# Sus scrofa EML4 – EMAP like 4

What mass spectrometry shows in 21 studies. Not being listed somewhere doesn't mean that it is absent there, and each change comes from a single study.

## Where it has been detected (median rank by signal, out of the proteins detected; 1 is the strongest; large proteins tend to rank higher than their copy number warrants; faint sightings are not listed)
- granulosa cells: #490 of 3700 (2 studies, 320 to 650)
- endometrium: #860 of 5100 (1 study)
- peripheral blood mononuclear cells: #650 of 2800 (1 study)
- pancreatic ductal organoids: #1200 of 8300 (1 study)
- airway leukocytes: #810 of 2400 (1 study)
- pancreas: #1400 of 6500 (2 studies, 800 to 1900)
- jejunum: #620 of 1300 (1 study)
- jejunum (Sus scrofa domesticus with Porcine epidemic diarrhea virus): #630 of 1300 (1 study)
- ileum: #1100 of 3300 (1 study)
- lung lower lobe: #1000 of 3200 (1 study)
- lung: #1300 of 4200 (2 studies, 980 to 1500)
- lung upper lobe: #1000 of 2900 (1 study)
- duodenum: #1200 of 3500 (1 study)
- right atrium: #1500 of 5200 (1 study)
- lung: #1500 of 4600 (1 study)
- stomach pylorus: #1200 of 3000 (1 study)
- liver: #1700 of 5600 (1 study)
- IPEC-J2 cells: #1100 of 2000 (1 study)
- pituitary gland: #2000 of 6400 (1 study)
- IPEC-J2 cells (Sus scrofa with Salmonella enterica): #1200 of 2100 (1 study)
- jejunum: #1500 of 3500 (1 study)
- proximal colon: #1600 of 3500 (1 study)
- cecum: #1600 of 3500 (1 study)
- left atrium: #2000 of 5200 (1 study)
- stomach fundus: #1300 of 2400 (1 study)
- oocytes: #1200 of 1700 (1 study)
- left ventricle: #2100 of 5000 (1 study)
- right ventricle: #2200 of 5000 (1 study)
- distal colon: #1800 of 3200 (1 study)
- kidney: #2000 of 3300 (1 study)
- anterior pituitary cells: #3200 of 6400 (1 study)
- caudate nucleus: #3200 of 5100 (1 study)